PA1741 (GST N-terminal domain-containing protein), Pseudomonas aeruginosa

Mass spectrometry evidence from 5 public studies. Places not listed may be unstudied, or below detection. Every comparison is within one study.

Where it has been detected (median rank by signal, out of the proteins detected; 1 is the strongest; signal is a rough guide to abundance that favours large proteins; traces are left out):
cultured cells (Pseudomonas aeruginosa with Pseudomonas phage WCHPA-P1) — rank 1300 of 3400 (1 study)
cultured cells — rank 1500 of 3300 (3 studies, 1400 to 2000)
cultured cells (Pseudomonas aeruginosa with Pseudomonas phage phiKZ) — rank 1700 of 3300 (1 study)

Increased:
Pseudomonas aeruginosa PAO1 cells | 10 µM D3 vs DMSO | 2.1× (n=4)